== Chlorocebus sabaeus PRCC, Proline rich mitotic checkpoint control factor ==

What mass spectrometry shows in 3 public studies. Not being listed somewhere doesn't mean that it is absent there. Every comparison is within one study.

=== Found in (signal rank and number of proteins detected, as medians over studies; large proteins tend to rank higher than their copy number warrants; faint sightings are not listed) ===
- Vero E6 cells (Chlorocebus sabaeus with Severe acute respiratory syndrome coronavirus 2): rank 3400 of 5300 (2 studies, 2800 to 4000)
- Vero E6 cells: rank 4100 of 6100 (1 study)
- COS-7 cells: rank 5300 of 7900 (1 study)